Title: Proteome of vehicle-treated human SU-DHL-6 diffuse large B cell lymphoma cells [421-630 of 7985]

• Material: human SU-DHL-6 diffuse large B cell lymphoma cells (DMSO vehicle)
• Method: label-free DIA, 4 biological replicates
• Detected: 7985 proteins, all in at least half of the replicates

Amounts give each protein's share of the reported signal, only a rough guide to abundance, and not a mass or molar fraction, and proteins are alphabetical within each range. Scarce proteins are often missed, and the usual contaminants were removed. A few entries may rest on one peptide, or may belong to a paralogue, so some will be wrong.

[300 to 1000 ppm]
symbol,protein name
AARS1,"Alanine--tRNA ligase, cytoplasmic"
ACAT2,"Acetyl-CoA acetyltransferase, cytosolic"
ACTR3,Actin-related protein 3
ADNP,Activity-dependent neuroprotector homeobox protein
AK2,"Adenylate kinase 2, mitochondrial"
ANP32E,Acidic leucine-rich nuclear phosphoprotein 32 family member E
ANXA6,Annexin A6
APEX1,DNA repair nuclease/redox regulator APEX1
ARCN1,Coatomer subunit delta
ARPC2,Actin-related protein 2/3 complex subunit 2
ARPC5,Actin-related protein 2/3 complex subunit 5
ATIC,Bifunctional purine biosynthesis protein ATIC
B2M,Beta-2-microglobulin
CAP1,Adenylyl cyclase-associated protein 1
CAPZA1,F-actin-capping protein subunit alpha-1
CAPZB,F-actin-capping protein subunit beta
CARHSP1,Calcium-regulated heat-stable protein 1
CBX5,Chromobox protein homolog 5
CD9,CD9 antigen
CDC5L,Cell division cycle 5-like protein
CHCHD3,MICOS complex subunit MIC19
CHD4,Chromodomain-helicase-DNA-binding protein 4
CLTA,Clathrin light chain A
COX6C,Cytochrome c oxidase subunit 6C
CSNK2A1,Casein kinase II subunit alpha
CYRIB,CYFIP-related Rac1 interactor B
DBN1,Drebrin
DDX17,Probable ATP-dependent RNA helicase DDX17
DEK,Protein DEK
DNAJA1,DnaJ homolog subfamily A member 1
EIF1AX,"Eukaryotic translation initiation factor 1A, X-chromosomal"
EIF2S2,Eukaryotic translation initiation factor 2 subunit 2
EIF3H,Eukaryotic translation initiation factor 3 subunit H
EIF4B,Eukaryotic translation initiation factor 4B
EIF4H,Eukaryotic translation initiation factor 4H
EPRS1,Bifunctional glutamate/proline--tRNA ligase
FKBP1A,Peptidyl-prolyl cis-trans isomerase FKBP1A
GABARAPL2,Gamma-aminobutyric acid receptor-associated protein-like 2
GANAB,Neutral alpha-glucosidase AB
GART,Trifunctional purine biosynthetic protein adenosine-3
GMFB,Glia maturation factor beta
GNAI2,Guanine nucleotide-binding protein G(i) subunit alpha-2
GSTP1,Glutathione S-transferase P
HADHA,"Trifunctional enzyme subunit alpha, mitochondrial"
HLA-A,"HLA class I histocompatibility antigen, A alpha chain"
HLA-DRA,"HLA class II histocompatibility antigen, DR alpha chain"
ILF2,Interleukin enhancer-binding factor 2
IMMT,MICOS complex subunit MIC60
LAMP2,Lysosome-associated membrane glycoprotein 2
LRPPRC,"Leucine-rich PPR motif-containing protein, mitochondrial"
LRRC59,Leucine-rich repeat-containing protein 59
LUC7L2,Putative RNA-binding protein Luc7-like 2
MTA2,Metastasis-associated protein MTA2
MTHFD2,"Bifunctional methylenetetrahydrofolate dehydrogenase/cyclohydrolase, mitochondrial"
NDE1,Nuclear distribution protein nudE homolog 1
NSF,Vesicle-fusing ATPase
PDIA6,Protein disulfide-isomerase A6
PFKP,"ATP-dependent 6-phosphofructokinase, platelet type"
PLEC,Plectin
PPP2R1A,Serine/threonine-protein phosphatase 2A 65 kDa regulatory subunit A alpha isoform
PRKCSH,Glucosidase 2 subunit beta
PRKDC,DNA-dependent protein kinase catalytic subunit
PRMT1,Protein arginine N-methyltransferase 1
PRPF8,Pre-mRNA-processing-splicing factor 8
PRPS1,Ribose-phosphate pyrophosphokinase 1
PSMA7,Proteasome subunit alpha type-7
PSMB4,Proteasome subunit beta type-4
PSMB5,Proteasome subunit beta type-5
PSMB9,Proteasome subunit beta type-9
PSME1,Proteasome activator complex subunit 1
PTGES3,Prostaglandin E synthase 3
RPL9,Large ribosomal subunit protein uL6
RPS29,Small ribosomal subunit protein uS14
RSL1D1,Ribosomal L1 domain-containing protein 1
RTN3,Reticulon-3
RUVBL2,RuvB-like 2
SEC61A1,Protein transport protein Sec61 subunit alpha isoform 1
SEPTIN7,Septin-7
SLC16A1,Monocarboxylate transporter 1
SLC3A2,Amino acid transporter heavy chain SLC3A2
SMC4,Structural maintenance of chromosomes protein 4
SNRNP70,U1 small nuclear ribonucleoprotein 70 kDa
SNRPE,Small nuclear ribonucleoprotein E
SNX3,Sorting nexin-3
SSBP1,"Single-stranded DNA-binding protein, mitochondrial"
SSRP1,FACT complex subunit SSRP1
ST13,Hsc70-interacting protein
TAF15,TATA-binding protein-associated factor 2N
TARDBP,TAR DNA-binding protein 43
TCEA1,Transcription elongation factor A protein 1
TCERG1,Transcription elongation regulator 1
TMA7,Translation machinery-associated protein 7
TSN,Translin
UBE2V2,Ubiquitin-conjugating enzyme E2 variant 2
UHRF1,E3 ubiquitin-protein ligase UHRF1
UMPS,Uridine 5'-monophosphate synthase
USP14,Ubiquitin carboxyl-terminal hydrolase 14
VAPA,Vesicle-associated membrane protein-associated protein A
XAB2,Pre-mRNA-splicing factor SYF1
YARS1,"Tyrosine--tRNA ligase, cytoplasmic"

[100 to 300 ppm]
gene,description
ACTR1A,Alpha-centractin
AIFM1,"Apoptosis-inducing factor 1, mitochondrial"
ALDH18A1,Delta-1-pyrroline-5-carboxylate synthase
ALDH5A1,"Succinate-semialdehyde dehydrogenase, mitochondrial"
AP1G1,AP-1 complex subunit gamma-1
AP2A1,AP-2 complex subunit alpha-1
APMAP,Adipocyte plasma membrane-associated protein
ARPC1B,Actin-related protein 2/3 complex subunit 1B
ARPC4,Actin-related protein 2/3 complex subunit 4
ATP5MC2,"ATP synthase F(0) complex subunit C2, mitochondrial"
BAG2,BAG family molecular chaperone regulator 2
BUB3,Mitotic checkpoint protein BUB3
C4A,Complement C4-A
CALU,Calumenin
CBFB,Core-binding factor subunit beta
CCAR2,Cell cycle and apoptosis regulator protein 2
CDK6,Cyclin-dependent kinase 6
CNDP2,Cytosolic non-specific dipeptidase
COPB1,Coatomer subunit beta
CTPS1,CTP synthase 1
DARS1,"Aspartate--tRNA ligase, cytoplasmic"
DNAJC8,DnaJ homolog subfamily C member 8
EIF2S1,Eukaryotic translation initiation factor 2 subunit 1
EIF3B,Eukaryotic translation initiation factor 3 subunit B
EIF3D,Eukaryotic translation initiation factor 3 subunit D
EIF3E,Eukaryotic translation initiation factor 3 subunit E
EIF3G,Eukaryotic translation initiation factor 3 subunit G
EIF4G1,Eukaryotic translation initiation factor 4 gamma 1
EPB41L2,Band 4.1-like protein 2
ERGIC1,Endoplasmic reticulum-Golgi intermediate compartment protein 1
ERP29,Endoplasmic reticulum resident protein 29
ETFA,"Electron transfer flavoprotein subunit alpha, mitochondrial"
FDPS,Farnesyl pyrophosphate synthase
FERMT3,Fermitin family homolog 3
FH,"Fumarate hydratase, mitochondrial"
FKBP3,Peptidyl-prolyl cis-trans isomerase FKBP3
FUS,RNA-binding protein FUS
G3BP2,Ras GTPase-activating protein-binding protein 2
G6PD,Glucose-6-phosphate 1-dehydrogenase
GLO1,Lactoylglutathione lyase
GLS,"Glutaminase kidney isoform, mitochondrial"
GNE,Bifunctional UDP-N-acetylglucosamine 2-epimerase/N-acetylmannosamine kinase
HADH,"Hydroxyacyl-coenzyme A dehydrogenase, mitochondrial"
HNRNPA0,Heterogeneous nuclear ribonucleoprotein A0
HNRNPH3,Heterogeneous nuclear ribonucleoprotein H3
HNRNPR,Heterogeneous nuclear ribonucleoprotein R
HSPA6,Heat shock 70 kDa protein 6
HYOU1,Hypoxia up-regulated protein 1
IFI30,Gamma-interferon-inducible lysosomal thiol reductase
IGF2R,Cation-independent mannose-6-phosphate receptor
IQGAP1,Ras GTPase-activating-like protein IQGAP1
KPNA2,Importin subunit alpha-1
LAMP1,Lysosome-associated membrane glycoprotein 1
MME,Neprilysin
MT-CO2,Cytochrome c oxidase subunit 2
MYDGF,Myeloid-derived growth factor
MZB1,Marginal zone B- and B1-cell-specific protein
NAA50,N-alpha-acetyltransferase 50
NARS1,"Asparagine--tRNA ligase, cytoplasmic"
NNT,"NAD(P) transhydrogenase, mitochondrial"
NOP56,Nucleolar protein 56
NUMA1,Nuclear mitotic apparatus protein 1
NUTF2,Nuclear transport factor 2
PDIA4,Protein disulfide-isomerase A4
PNN,Pinin
PPA2,"Inorganic pyrophosphatase 2, mitochondrial"
PPIF,"Peptidyl-prolyl cis-trans isomerase F, mitochondrial"
PPP5C,Serine/threonine-protein phosphatase 5
PREB,Guanine nucleotide-exchange factor SEC12
PSMB6,Proteasome subunit beta type-6
PSMB7,Proteasome subunit beta type-7
PSMC5,26S proteasome regulatory subunit 8
PSMD11,26S proteasome non-ATPase regulatory subunit 11
PSMD3,26S proteasome non-ATPase regulatory subunit 3
PSMD7,26S proteasome non-ATPase regulatory subunit 7
PSME3,Proteasome activator complex subunit 3
QARS1,Glutamine--tRNA ligase
RAB14,Ras-related protein Rab-14
RAB5C,Ras-related protein Rab-5C
RABL6,Rab-like protein 6
RPL37,Large ribosomal subunit protein eL37
RUVBL1,RuvB-like 1
SARS1,"Serine--tRNA ligase, cytoplasmic"
SF3A1,Splicing factor 3A subunit 1
SF3A2,Splicing factor 3A subunit 2
SF3B2,Splicing factor 3B subunit 2
SF3B3,Splicing factor 3B subunit 3
SLC25A1,"Tricarboxylate transport protein, mitochondrial"
SLC29A1,Equilibrative nucleoside transporter 1
SND1,Staphylococcal nuclease domain-containing protein 1
SNRNP200,U5 small nuclear ribonucleoprotein 200 kDa helicase
SNRNP40,U5 small nuclear ribonucleoprotein 40 kDa protein
SPN,Leukosialin
SRSF5,Serine/arginine-rich splicing factor 5
STRAP,Serine-threonine kinase receptor-associated protein
STRN3,Striatin-3
SUB1,Activated RNA polymerase II transcriptional coactivator p15
TMED2,Transmembrane emp24 domain-containing protein 2
TOP1,DNA topoisomerase 1
TUBB3,Tubulin beta-3 chain
TUT4,Terminal uridylyltransferase 4
U2AF1,Splicing factor U2AF 35 kDa subunit
UBE2D3,Ubiquitin-conjugating enzyme E2 D3
UQCRC1,"Cytochrome b-c1 complex subunit 1, mitochondrial"
UQCRC2,"Cytochrome b-c1 complex subunit 2, mitochondrial"
USP7,Ubiquitin carboxyl-terminal hydrolase 7
WARS1,"Tryptophan--tRNA ligase, cytoplasmic"
WASHC4,WASH complex subunit 4
YBX1,Y-box-binding protein 1
ZC3HAV1,Zinc finger CCCH-type antiviral protein 1